# Rattus norvegicus Rrp1b Ribosomal RNA processing 1B [D3ZY39]

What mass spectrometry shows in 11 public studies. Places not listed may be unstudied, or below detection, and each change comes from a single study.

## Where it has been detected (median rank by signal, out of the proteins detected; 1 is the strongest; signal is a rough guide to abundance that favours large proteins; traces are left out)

  heart primordium — no. 930 of 7200 (1 study)
  primitive heart tube — no. 1200 of 7100 (1 study)
  R28 cells — no. 1500 of 4200 (1 study)
  INS-1E cells — no. 2800 of 10000 (1 study)
  INS-1 cells — no. 2200 of 5000 (1 study)
  cardiomyocytes — no. 3100 of 5500 (1 study)
  atrial cardiomyocytes — no. 3000 of 4400 (1 study)
  bone marrow mesenchymal stromal cells — no. 4100 of 7300 (1 study)

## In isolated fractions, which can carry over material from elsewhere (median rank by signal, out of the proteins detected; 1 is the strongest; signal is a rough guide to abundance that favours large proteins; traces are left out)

  L6 myoblasts, membranes — no. 570 of 6200 (1 study)
  INS-1E cells, nucleus — no. 1000 of 9300 (1 study)
  INS-1E cells, membranes — no. 1800 of 9300 (1 study)

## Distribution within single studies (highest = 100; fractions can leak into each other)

  fractions of INS-1E cells: nucleus 100, membranes 33, whole 18

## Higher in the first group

  bile acid diet (1% w/w, 10 days) vs control diet — colonic epithelial cells isolated from male Wistar Munich rats — 1.3x (n=5)
  1 day of differentiation vs undifferentiated myoblasts — membrane-enriched fraction of rat L6 myoblast cell line differentiated into myotubes — 1.5x (n=3)
  Tbx18 transduction vs GFP transduction — neonatal rat ventricular myocytes in culture — 1.6x (n=5)

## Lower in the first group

  7-day myotubes vs undifferentiated myoblasts — membrane-enriched fraction of rat L6 myoblast cell line differentiated into myotubes — 1.7x (n=3)

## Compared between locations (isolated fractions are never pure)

  nucleus vs total lysate — Rattus norvegicus INS-1E cells — 5x higher (n=3)

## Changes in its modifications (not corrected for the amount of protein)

  S538 phosphorylation (D3ZY39): hyperosmotic stress vs untreated — differentiated rat L6 myotubes — 10x higher (n=3)